**Mus musculus Tnfsf12 (Tumor necrosis factor ligand superfamily member 12)**

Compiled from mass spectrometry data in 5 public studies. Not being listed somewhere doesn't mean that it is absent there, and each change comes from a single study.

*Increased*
- Compound 27 Elovl1 inhibitor (7 days) vs vehicle, in membrane fraction of bone marrow cells from INR leukemic mice co-cultured with bone marrow endothelial cells: 1.8-fold (n=3)

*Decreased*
- medium from Atg7 knockout adipocytes vs medium from wild type adipocytes, both on high-fat diet, in medium conditioned for 24 h by gonadal white adipose tissue adipocytes from high-fat-diet-fed mice: 2.2-fold (n=4)
- IL-4 and IL-33 vs untreated, in cultured primary mouse mast cells: 1.8-fold (n=4)

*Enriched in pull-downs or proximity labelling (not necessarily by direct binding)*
- LysoTag lysosome IP vs mock IP, wild-type VPS35, in anti-HA pull-downs from immortalized mouse embryonic fibroblasts: 38-fold (n=6)
- BMAL1 pull-down vs IgG control, ZT10, in chromatin immunoprecipitates from formaldehyde-crosslinked lung of C57BL/6N mice: quantified only in BMAL1 ZT10 (n=3)